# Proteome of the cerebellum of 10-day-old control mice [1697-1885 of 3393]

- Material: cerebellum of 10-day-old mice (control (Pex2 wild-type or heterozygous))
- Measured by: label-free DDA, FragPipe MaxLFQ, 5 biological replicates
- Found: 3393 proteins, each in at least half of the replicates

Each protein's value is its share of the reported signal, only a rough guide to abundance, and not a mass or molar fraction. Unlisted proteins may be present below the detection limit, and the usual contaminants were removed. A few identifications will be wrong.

Igsf3 (Immunoglobulin superfamily member 3): 59 ppm; Smndc1 (Survival of motor neuron-related-splicing factor 30): 59 ppm; Pdxdc1 (Pyridoxal-dependent decarboxylase domain-containing protein 1): 59 ppm; Dgkz (Diacylglycerol kinase zeta): 59 ppm; Akap5 (A-kinase anchor protein 5): 59 ppm; Creb1 (Cyclic AMP-responsive element-binding protein 1): 59 ppm; Bag6 (Large proline-rich protein BAG6): 59 ppm; Mark3 (MAP/microtubule affinity-regulating kinase 3): 59 ppm; Spcs1 (Signal peptidase complex subunit 1): 59 ppm, detected in 3 of 5; Reep2 (Receptor expression-enhancing protein 2): 58 ppm; Sh3bgrl (Adapter Sh3bgrl): 58 ppm; Bckdha (2-oxoisovalerate dehydrogenase subunit alpha, mitochondrial): 58 ppm.
Pgm2 (Phosphopentomutase): 58 ppm; Gabpa (GA-binding protein alpha chain): 58 ppm; Pgm2l1 (Glucose 1,6-bisphosphate synthase): 58 ppm; Nomo1 (BOS complex subunit NOMO1): 58 ppm; Trir (Telomerase RNA component interacting RNase): 58 ppm; Eif2b5 (Translation initiation factor eIF2B subunit epsilon): 58 ppm; Polr2b (DNA-directed RNA polymerase II subunit RPB2): 58 ppm; Tprn (Taperin): 58 ppm; Cul2 (Cullin-2): 58 ppm; Cmas (N-acylneuraminate cytidylyltransferase): 58 ppm; Actr10 (Actin-related protein 10): 58 ppm; Actn1 (Alpha-actinin-1): 58 ppm.
Nudt5 (ADP-sugar pyrophosphatase): 57 ppm; Asl (Argininosuccinate lyase): 57 ppm; RtcA (RNA 3'-terminal phosphate cyclase): 57 ppm; Edc4 (Enhancer of mRNA-decapping protein 4): 57 ppm; Rheb (GTP-binding protein Rheb): 57 ppm; Eif2a (Eukaryotic translation initiation factor 2A): 57 ppm; Acaca (Acetyl-CoA carboxylase 1): 57 ppm; Madd (MAP kinase-activating death domain protein): 57 ppm; Lsm14b (Protein LSM14 homolog B): 57 ppm; Acsf2 (Medium-chain acyl-CoA ligase ACSF2, mitochondrial): 57 ppm; Dlgap4 (Disks large-associated protein 4): 57 ppm; Kdm1a (Lysine-specific histone demethylase 1A): 57 ppm.
Rbm12 (RNA-binding protein 12): 57 ppm; Nf1 (Neurofibromin): 57 ppm; Arl6 (ADP-ribosylation factor-like protein 6): 57 ppm; Copg2 (Coatomer subunit gamma-2): 57 ppm; Gsta4 (Glutathione S-transferase A4): 57 ppm; Slc4a1 (Band 3 anion transport protein): 57 ppm; Ppfia3 (Liprin-alpha-3): 57 ppm; Ppig (Peptidyl-prolyl cis-trans isomerase G): 56 ppm; Rab4a (Ras-related protein Rab-4A): 56 ppm; Gclm (Glutamate--cysteine ligase regulatory subunit): 56 ppm; Denr (Density-regulated protein): 56 ppm; Stx1a (Syntaxin-1A): 56 ppm.
Fxr1 (RNA-binding protein FXR1): 56 ppm; Rps6ka3 (Ribosomal protein S6 kinase alpha-3): 56 ppm; Dynlrb1 (Dynein light chain roadblock-type 1): 56 ppm; Grm3 (Metabotropic glutamate receptor 3): 56 ppm; Cpne9 (Copine-9): 56 ppm; Acsl6 (Long-chain-fatty-acid--CoA ligase 6): 56 ppm; Mybbp1a (Myb-binding protein 1A): 56 ppm; Elp1 (Elongator complex protein 1): 56 ppm; Cops6 (COP9 signalosome complex subunit 6): 56 ppm; Prex1 (Phosphatidylinositol 3,4,5-trisphosphate-dependent Rac exchanger 1 protein): 56 ppm; Emc7 (Endoplasmic reticulum membrane protein complex subunit 7): 56 ppm; Myg1 (MYG1 exonuclease): 56 ppm.
Tmx1 (Thioredoxin-related transmembrane protein 1): 56 ppm; Sec23ip (SEC23-interacting protein): 56 ppm; Ube2o ((E3-independent) E2 ubiquitin-conjugating enzyme UBE2O): 56 ppm; Nudcd3 (NudC domain-containing protein 3): 55 ppm, detected in 4 of 5; Bcan (Brevican core protein): 55 ppm; Arid1a (AT-rich interactive domain-containing protein 1A): 55 ppm; Gnaz (Guanine nucleotide-binding protein G(z) subunit alpha): 55 ppm; Sccpdh (Saccharopine dehydrogenase-like oxidoreductase): 55 ppm; Ptk2 (Focal adhesion kinase 1): 55 ppm; Ankfy1 (Rabankyrin-5): 55 ppm; Ahcyl2 (Putative adenosylhomocysteinase 3): 55 ppm; Slc32a1 (Vesicular inhibitory amino acid transporter): 55 ppm.
Myh14 (Myosin-14): 55 ppm; Pls3 (Plastin-3): 55 ppm; Clptm1 (Putative lipid scramblase CLPTM1): 55 ppm; Cul4b (Cullin-4B): 55 ppm; Stam (Signal transducing adapter molecule 1): 55 ppm; Bud31 (Protein BUD31 homolog): 55 ppm, detected in 4 of 5; Prpf40a (Pre-mRNA-processing factor 40 homolog A): 55 ppm; Mrps2 (Small ribosomal subunit protein uS2m): 55 ppm; Atp5pf (ATP synthase peripheral stalk subunit F6, mitochondrial): 55 ppm; Chordc1 (Cysteine and histidine-rich domain-containing protein 1): 55 ppm; Rap2a (Ras-related protein Rap-2a): 55 ppm; Sms (Spermine synthase): 55 ppm.
Usp39 (Ubiquitin carboxyl-terminal hydrolase 39): 55 ppm; Dpm1 (Dolichol-phosphate mannosyltransferase subunit 1): 55 ppm; Mbd3 (Methyl-CpG-binding domain protein 3): 55 ppm; Son (Protein SON): 55 ppm; Nploc4 (Nuclear protein localization protein 4 homolog): 55 ppm; Abhd16a (Phosphatidylserine lipase ABHD16A): 55 ppm; Sec61a1 (Protein transport protein Sec61 subunit alpha isoform 1): 55 ppm; Exosc3 (Exosome complex component RRP40): 55 ppm; Wdr7 (WD repeat-containing protein 7): 54 ppm; Fyn (Tyrosine-protein kinase Fyn): 54 ppm; Sarm1 (NAD(+) hydrolase SARM1): 54 ppm; Atrx (Transcriptional regulator ATRX): 54 ppm.
Tmx3 (Protein disulfide-isomerase TMX3): 54 ppm; Acot13 (Acyl-coenzyme A thioesterase 13): 54 ppm, detected in 4 of 5; Slc2a3 (Solute carrier family 2, facilitated glucose transporter member 3): 54 ppm; Snx27 (Sorting nexin-27): 54 ppm; Vps25 (Vacuolar protein-sorting-associated protein 25): 54 ppm; Mcu (Calcium uniporter protein, mitochondrial): 54 ppm; Cox5a (Cytochrome c oxidase subunit 5A, mitochondrial): 54 ppm; Prxl2b (Prostamide/prostaglandin F synthase): 54 ppm; Ndufc2 (NADH dehydrogenase [ubiquinone] 1 subunit C2): 54 ppm; Pepd (Xaa-Pro dipeptidase): 54 ppm; Nudt10 (Diphosphoinositol polyphosphate phosphohydrolase 3-alpha): 54 ppm; Fermt2 (Fermitin family homolog 2): 54 ppm.
Syt12 (Synaptotagmin-12): 54 ppm; Tnpo2 (Transportin-2): 53 ppm; Snf8 (Vacuolar-sorting protein SNF8): 53 ppm; Suclg2 (Succinate--CoA ligase [GDP-forming] subunit beta, mitochondrial): 53 ppm; Wdr77 (Methylosome protein WDR77): 53 ppm; Wdr37 (WD repeat-containing protein 37): 53 ppm; Ppil1 (Peptidyl-prolyl cis-trans isomerase-like 1): 53 ppm; Atad3a (ATPase family AAA domain-containing protein 3A): 53 ppm; Fam98a (Protein FAM98A): 53 ppm; Vps26a (Vacuolar protein sorting-associated protein 26A): 53 ppm; Dkc1 (H/ACA ribonucleoprotein complex subunit DKC1): 53 ppm; Gng12 (Guanine nucleotide-binding protein G(I)/G(S)/G(O) subunit gamma-12): 53 ppm.
Ctnnd1 (Catenin delta-1): 53 ppm; Acss2 (Acetyl-coenzyme A synthetase, cytoplasmic): 53 ppm; Adnp (Activity-dependent neuroprotector homeobox protein): 53 ppm; Serpinb6 (Serpin B6): 53 ppm; Pcyox1 (Prenylcysteine oxidase 1): 53 ppm; Zfr (Zinc finger RNA-binding protein): 53 ppm; Sec11a (Signal peptidase complex catalytic subunit SEC11A): 53 ppm; Sez6l2 (Seizure 6-like protein 2): 53 ppm; Rbbp9 (Serine hydrolase RBBP9): 53 ppm; Mlf2 (Myeloid leukemia factor 2): 53 ppm; Chmp2a (Charged multivesicular body protein 2a): 53 ppm; Pitpnm1 (Membrane-associated phosphatidylinositol transfer protein 1): 53 ppm.
Strn3 (Striatin-3): 53 ppm; Clint1 (Clathrin interactor 1): 53 ppm; Myo18a (Unconventional myosin-XVIIIa): 52 ppm; Grk2 (Beta-adrenergic receptor kinase 1): 52 ppm; Rangap1 (Ran GTPase-activating protein 1): 52 ppm; Cnot2 (CCR4-NOT transcription complex subunit 2): 52 ppm; Smap2 (Stromal membrane-associated protein 2): 52 ppm; Eif2b2 (Translation initiation factor eIF2B subunit beta): 52 ppm; Hip1r (Huntingtin-interacting protein 1-related protein): 52 ppm; Flot2 (Flotillin-2): 52 ppm; Akap8 (A-kinase anchor protein 8): 52 ppm; Brd4 (Bromodomain-containing protein 4): 52 ppm.
Apeh (Acylamino-acid-releasing enzyme): 52 ppm; Fxyd6 (FXYD domain-containing ion transport regulator 6): 52 ppm; Xrcc1 (DNA repair protein XRCC1): 52 ppm; Cops3 (COP9 signalosome complex subunit 3): 52 ppm; Coasy (Bifunctional coenzyme A synthase): 52 ppm; Akt2 (RAC-beta serine/threonine-protein kinase): 52 ppm; Atp6ap1 (V-type proton ATPase subunit S1): 52 ppm; Mmgt1 (ER membrane protein complex subunit 5): 51 ppm, detected in 3 of 5; Ado (2-aminoethanethiol dioxygenase): 51 ppm; Celf1 (CUGBP Elav-like family member 1): 51 ppm; Cacna2d2 (Voltage-dependent calcium channel subunit alpha-2/delta-2): 51 ppm; Nup210 (Nuclear pore membrane glycoprotein 210): 51 ppm.
Slc39a7 (Zinc transporter SLC39A7): 51 ppm; Pin4 (Peptidyl-prolyl cis-trans isomerase NIMA-interacting 4): 51 ppm; Stag1 (Cohesin subunit SA-1): 51 ppm; Irf2bpl (Probable E3 ubiquitin-protein ligase IRF2BPL): 51 ppm; Zmpste24 (CAAX prenyl protease 1 homolog): 51 ppm, detected in 4 of 5; Cul1 (Cullin-1): 51 ppm; Ugt8 (2-hydroxyacylsphingosine 1-beta-galactosyltransferase): 51 ppm; Drap1 (Dr1-associated corepressor): 51 ppm, detected in 4 of 5; Camk2g (Calcium/calmodulin-dependent protein kinase type II subunit gamma): 51 ppm; Dlg3 (Disks large homolog 3): 51 ppm; Nlgn3 (Neuroligin-3): 50 ppm; Relch (RAB11-binding protein RELCH): 50 ppm.
Tma7 (Translation machinery-associated protein 7): 50 ppm; Snw1 (SNW domain-containing protein 1): 50 ppm; Wbp11 (WW domain-binding protein 11): 50 ppm; Snx6 (Sorting nexin-6): 50 ppm; Vasp (Vasodilator-stimulated phosphoprotein): 50 ppm; Thumpd1 (THUMP domain-containing protein 1): 50 ppm; Strbp (Spermatid perinuclear RNA-binding protein): 50 ppm; Ebf3 (Transcription factor COE3): 50 ppm; Rprd1b (Regulation of nuclear pre-mRNA domain-containing protein 1B): 50 ppm; Slc25a18 (Mitochondrial glutamate carrier 2): 50 ppm; Naa25 (N-alpha-acetyltransferase 25, NatB auxiliary subunit): 50 ppm; Ppp1r21 (Protein phosphatase 1 regulatory subunit 21): 50 ppm.
Ufm1 (Ubiquitin-fold modifier 1): 50 ppm; Pgm3 (Phosphoacetylglucosamine mutase): 50 ppm; Itm2b (Integral membrane protein 2B): 50 ppm; Akt1 (RAC-alpha serine/threonine-protein kinase): 50 ppm; Srpk2 (SRSF protein kinase 2): 50 ppm; Bphl (Serine hydrolase BPHL): 50 ppm; Efl1 (Elongation factor-like GTPase 1): 50 ppm, detected in 4 of 5; Eif2b4 (Translation initiation factor eIF2B subunit delta): 49 ppm; Smarcb1 (SWI/SNF-related matrix-associated actin-dependent regulator of chromatin subfamily B member 1): 49 ppm.